# SAOUHSC_00554, SIS domain protein in Staphylococcus aureus

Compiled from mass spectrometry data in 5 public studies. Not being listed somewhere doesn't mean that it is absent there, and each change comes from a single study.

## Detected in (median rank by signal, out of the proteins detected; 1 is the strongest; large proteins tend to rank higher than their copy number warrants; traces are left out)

* cultured cells  no. 770 of 1500 (4 studies, 640 to 900)

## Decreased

* Staphylococcus aureus USA300 JE2 strains grown in Mueller-Hinton broth; monensin-resistant mutant 2 vs susceptible parent strain: 2x (n=2)
* Staphylococcus aureus USA300 JE2 strains grown in Mueller-Hinton broth; monensin-resistant mutant 4 vs susceptible parent strain: 2x (n=2)